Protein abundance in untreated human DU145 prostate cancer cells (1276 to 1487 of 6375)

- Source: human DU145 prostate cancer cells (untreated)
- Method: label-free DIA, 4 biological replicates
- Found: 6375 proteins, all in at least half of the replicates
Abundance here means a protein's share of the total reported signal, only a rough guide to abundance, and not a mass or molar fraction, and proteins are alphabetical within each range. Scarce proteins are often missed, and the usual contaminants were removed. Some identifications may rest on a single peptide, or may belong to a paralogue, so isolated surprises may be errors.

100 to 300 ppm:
- BAG3 BAG family molecular chaperone regulator 3
- CLTB Clathrin light chain B
- CNOT1 CCR4-NOT transcription complex subunit 1
- DNAJA1 DnaJ homolog subfamily A member 1
- DNM3 Dynamin-3
- FAF2 FAS-associated factor 2
- GPATCH4 G patch domain-containing protein 4
- HSD17B4 Peroxisomal multifunctional enzyme type 2
- KPNA4 Importin subunit alpha-3
- MTAP S-methyl-5'-thioadenosine phosphorylase
- NEK9 Serine/threonine-protein kinase Nek9
- PAPSS2 Bifunctional 3'-phosphoadenosine 5'-phosphosulfate synthase 2
- PIP4K2C Phosphatidylinositol 5-phosphate 4-kinase type-2 gamma
- PPP2R2A Serine/threonine-protein phosphatase 2A 55 kDa regulatory subunit B alpha isoform
- PSAP Prosaposin
- QDPR Dihydropteridine reductase
- RHOG Rho-related GTP-binding protein RhoG
- RTN3 Reticulon-3
- TK1 Thymidine kinase, cytosolic
- TMX3 Protein disulfide-isomerase TMX3
- TOMM70 Mitochondrial import receptor subunit TOM70
- TSN Translin
- TTC1 Tetratricopeptide repeat protein 1
- TXLNA Alpha-taxilin
- UBQLN1 Ubiquilin-1

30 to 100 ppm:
- AIFM1 Apoptosis-inducing factor 1, mitochondrial
- AKR1C3 Aldo-keto reductase family 1 member C3
- ALDH1B1 Aldehyde dehydrogenase X, mitochondrial
- ALMS1 Centrosome-associated protein ALMS1
- AP1M1 AP-1 complex subunit mu-1
- AP3S1 AP-3 complex subunit sigma-1
- APMAP Adipocyte plasma membrane-associated protein
- ATP1B3 Sodium/potassium-transporting ATPase subunit beta-3
- BAG6 Large proline-rich protein BAG6
- BCKDHA 2-oxoisovalerate dehydrogenase subunit alpha, mitochondrial
- BPNT2 Golgi-resident adenosine 3',5'-bisphosphate 3'-phosphatase
- BRIX1 Ribosome biogenesis protein BRX1 homolog
- C11orf68 UPF0696 protein C11orf68
- CACYBP Calcyclin-binding protein
- CARHSP1 Calcium-regulated heat-stable protein 1
- CARM1 Histone-arginine methyltransferase CARM1
- CAST Calpastatin
- CAT Catalase
- CCAR1 Cell division cycle and apoptosis regulator protein 1
- CD46 Membrane cofactor protein
- CDCP1 CUB domain-containing protein 1
- CDH1 Cadherin-1
- CDH3 Cadherin-3
- CDK9 Cyclin-dependent kinase 9
- CGN Cingulin
- CHMP1B Charged multivesicular body protein 1b
- CISD2 CDGSH iron-sulfur domain-containing protein 2
- CLNS1A Methylosome subunit pICln
- CLPTM1 Putative lipid scramblase CLPTM1
- CRYBG1 Beta/gamma crystallin domain-containing protein 1
- CSNK2A2 Casein kinase II subunit alpha'
- CUTA Protein CutA
- CXADR Coxsackievirus and adenovirus receptor
- DAZAP1 DAZ-associated protein 1
- DCTN1 Dynactin subunit 1
- DECR1 2,4-dienoyl-CoA reductase [(3E)-enoyl-CoA-producing], mitochondrial
- DHFR Dihydrofolate reductase
- DNAJB1 DnaJ homolog subfamily B member 1
- DNAJB11 DnaJ homolog subfamily B member 11
- DNAJC9 DnaJ homolog subfamily C member 9
- DNM1L Dynamin-1-like protein
- DPM1 Dolichol-phosphate mannosyltransferase subunit 1
- ECHDC1 Ethylmalonyl-CoA decarboxylase
- ECI1 Enoyl-CoA delta isomerase 1, mitochondrial
- ECPAS Proteasome adapter and scaffold protein ECM29
- EIF2A Eukaryotic translation initiation factor 2A
- ENAH Protein enabled homolog
- EPB41L1 Band 4.1-like protein 1
- ERBIN Erbin
- ERLIN1 Erlin-1
- EXOSC5 Exosome complex component RRP46
- FAM120A Constitutive coactivator of PPAR-gamma-like protein 1
- FAM98B Protein FAM98B
- FDXR NADPH:adrenodoxin oxidoreductase, mitochondrial
- FHL2 Four and a half LIM domains protein 2
- FLII Protein flightless-1 homolog
- FLOT1 Flotillin-1
- FNTB Protein farnesyltransferase subunit beta
- GAPVD1 GTPase-activating protein and VPS9 domain-containing protein 1
- GAR1 H/ACA ribonucleoprotein complex subunit 1
- GRSF1 G-rich sequence factor 1
- GSTK1 Glutathione S-transferase kappa 1
- H1-0 Histone H1.0
- HCCS Holocytochrome c-type synthase
- HCFC1 Host cell factor 1
- HDAC2 Histone deacetylase 2
- HDHD5 Haloacid dehalogenase-like hydrolase domain-containing 5
- HEXA Beta-hexosaminidase subunit alpha
- HGS Hepatocyte growth factor-regulated tyrosine kinase substrate
- HNRNPA0 Heterogeneous nuclear ribonucleoprotein A0
- IGF2BP2 Insulin-like growth factor 2 mRNA-binding protein 2
- ILVBL 2-hydroxyacyl-CoA lyase 2
- IMUP Immortalization up-regulated protein
- KPNA6 Importin subunit alpha-7
- LAMP1 Lysosome-associated membrane glycoprotein 1
- LSS Lanosterol synthase
- LUC7L2 Putative RNA-binding protein Luc7-like 2
- MCMBP Mini-chromosome maintenance complex-binding protein
- ME1 NADP-dependent malic enzyme
- MOB1B/MOB1A MOB kinase activator 1B
- MRPL14 Large ribosomal subunit protein uL14m
- MRPL38 Large ribosomal subunit protein mL38
- MTA2 Metastasis-associated protein MTA2
- NAA35 N-alpha-acetyltransferase 35, NatC auxiliary subunit
- NAE1 NEDD8-activating enzyme E1 regulatory subunit
- NAP1L4 Nucleosome assembly protein 1-like 4
- NCAPD2 Condensin complex subunit 1
- NCAPH Condensin complex subunit 2
- NDUFA10 NADH dehydrogenase [ubiquinone] 1 alpha subcomplex subunit 10, mitochondrial
- NDUFA4 Cytochrome c oxidase subunit NDUFA4
- NDUFA5 NADH dehydrogenase [ubiquinone] 1 alpha subcomplex subunit 5
- NDUFA8 NADH dehydrogenase [ubiquinone] 1 alpha subcomplex subunit 8
- NDUFB8 NADH dehydrogenase [ubiquinone] 1 beta subcomplex subunit 8, mitochondrial
- NDUFS1 NADH-ubiquinone oxidoreductase 75 kDa subunit, mitochondrial
- NDUFS2 NADH dehydrogenase [ubiquinone] iron-sulfur protein 2, mitochondrial
- NDUFS3 NADH dehydrogenase [ubiquinone] iron-sulfur protein 3, mitochondrial
- NIT2 Omega-amidase NIT2
- NPM3 Nucleoplasmin-3
- NRDC Nardilysin
- NSA2 Ribosome biogenesis protein NSA2 homolog
- NSDHL Sterol-4-alpha-carboxylate 3-dehydrogenase, decarboxylating
- NSF Vesicle-fusing ATPase
- NUDCD1 NudC domain-containing protein 1
- NUP160 Nuclear pore complex protein Nup160
- NUP205 Nuclear pore complex protein Nup205
- PACSIN2 Protein kinase C and casein kinase substrate in neurons protein 2
- PARD6B Partitioning defective 6 homolog beta
- PBK Lymphokine-activated killer T-cell-originated protein kinase
- PITRM1 Presequence protease, mitochondrial
- PLPBP Pyridoxal phosphate homeostasis protein
- PMM2 Phosphomannomutase 2
- PMPCA Mitochondrial-processing peptidase subunit alpha
- POLDIP2 Polymerase delta-interacting protein 2
- POLR2E DNA-directed RNA polymerases I, II, and III subunit RPABC1
- PPP1R12A Protein phosphatase 1 regulatory subunit 12A
- PPP2R5D Serine/threonine-protein phosphatase 2A 56 kDa regulatory subunit delta isoform
- PPP3CA Protein phosphatase 3 catalytic subunit alpha
- PPP4C Serine/threonine-protein phosphatase 4 catalytic subunit
- PRKAR2A cAMP-dependent protein kinase type II-alpha regulatory subunit
- PRKDC DNA-dependent protein kinase catalytic subunit
- PRPF40A Pre-mRNA-processing factor 40 homolog A
- PRRC1 Protein PRRC1
- PSMD12 26S proteasome non-ATPase regulatory subunit 12
- PSMD3 26S proteasome non-ATPase regulatory subunit 3
- PSMD4 26S proteasome non-ATPase regulatory subunit 4
- PTPA Serine/threonine-protein phosphatase 2A activator
- PTTG1IP Pituitary tumor-transforming gene 1 protein-interacting protein
- RABL6 Rab-like protein 6
- RALY RNA-binding protein Raly
- RAP2B Ras-related protein Rap-2b
- RCC2 Protein RCC2
- RELA Transcription factor p65
- RIOX1 Ribosomal oxygenase 1
- RPRD1B Regulation of nuclear pre-mRNA domain-containing protein 1B
- RPS17 Small ribosomal subunit protein eS17
- RRAS Ras-related protein R-Ras
- RRM1 Ribonucleoside-diphosphate reductase large subunit
- RRP1 Ribosomal RNA processing protein 1 homolog A
- SAP18 Histone deacetylase complex subunit SAP18
- SCCPDH Saccharopine dehydrogenase-like oxidoreductase
- SDHB Succinate dehydrogenase [ubiquinone] iron-sulfur subunit, mitochondrial
- SEC23A Protein transport protein Sec23A
- SERF2 Small EDRK-rich factor 2
- SF3A2 Splicing factor 3A subunit 2
- SF3A3 Splicing factor 3A subunit 3
- SH3BGRL Adapter SH3BGRL
- SLC16A1 Monocarboxylate transporter 1
- SLC25A1 Tricarboxylate transport protein, mitochondrial
- SMC3 Structural maintenance of chromosomes protein 3
- SMS Spermine synthase
- SNRNP200 U5 small nuclear ribonucleoprotein 200 kDa helicase
- SNRPC U1 small nuclear ribonucleoprotein C
- SNRPF Small nuclear ribonucleoprotein F
- SNX27 Sorting nexin-27
- SPR Sepiapterin reductase
- SRP72 Signal recognition particle subunit SRP72
- SRPK2 SRSF protein kinase 2
- STAT3 Signal transducer and activator of transcription 3
- STOM Stomatin
- STRN3 Striatin-3
- STT3B Dolichyl-diphosphooligosaccharide--protein glycosyltransferase subunit STT3B
- SUMF2 Inactive C-alpha-formylglycine-generating enzyme 2
- SWAP70 Switch-associated protein 70
- TAX1BP3 Tax1-binding protein 3
- THEM6 Protein THEM6
- THOP1 Thimet oligopeptidase
- TIMM50 Mitochondrial import inner membrane translocase subunit TIM50
- TIPRL TIP41-like protein
- TM9SF4 Transmembrane 9 superfamily member 4
- TMED9 Transmembrane emp24 domain-containing protein 9
- TMEM160 Transmembrane protein 160
- TSPAN3 Tetraspanin-3
- TTLL12 Tubulin--tyrosine ligase-like protein 12
- TWF2 Twinfilin-2
- TXNDC9 Thioredoxin domain-containing protein 9
- U2SURP U2 snRNP-associated SURP motif-containing protein
- UBA2 SUMO-activating enzyme subunit 2
- UBA3 NEDD8-activating enzyme E1 catalytic subunit
- UBE2O (E3-independent) E2 ubiquitin-conjugating enzyme
- UBR4 E3 ubiquitin-protein ligase UBR4
- UBTF Nucleolar transcription factor 1
- UNC45A Protein unc-45 homolog A
- USP7 Ubiquitin carboxyl-terminal hydrolase 7
- VTA1 Vacuolar protein sorting-associated protein VTA1 homolog
- XPNPEP1 Xaa-Pro aminopeptidase 1
- YBX3 Y-box-binding protein 3
- YLPM1 YLP motif-containing protein 1